sufS, Probable cysteine desulfurase, Staphylococcus aureus

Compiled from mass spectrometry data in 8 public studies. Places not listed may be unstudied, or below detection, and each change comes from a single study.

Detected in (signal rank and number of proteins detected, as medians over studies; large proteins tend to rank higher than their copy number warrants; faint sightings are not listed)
cultured cells	#410 of 1400 (7 studies, 390 to 790)

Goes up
growth on bovine serum vs growth on BHI [Staphylococcus aureus JE2 (MRSA) cultures grown on agar]: 1.8× (n=5)
growth in milk vs growth on BHI [Staphylococcus aureus JE2 (MRSA) cultures grown on agar]: 1.9× (n=5)

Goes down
6 h vs 3 h of growth [secreted proteins from Staphylococcus aureus USA300 LAC cultures grown in TSB]: 3.3× (n=4)

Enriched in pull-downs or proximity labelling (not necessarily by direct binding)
PL3 probe enrichment vs DMSO, both with Staudinger ligation [probe-labelled proteins enriched from live Staphylococcus aureus USA300 TnpdxS cells]: 4.5× (n=3)
PL11 probe enrichment vs DMSO [probe-labelled proteins enriched from live Staphylococcus aureus USA300 TnpdxS cells]: 4.7× (n=3)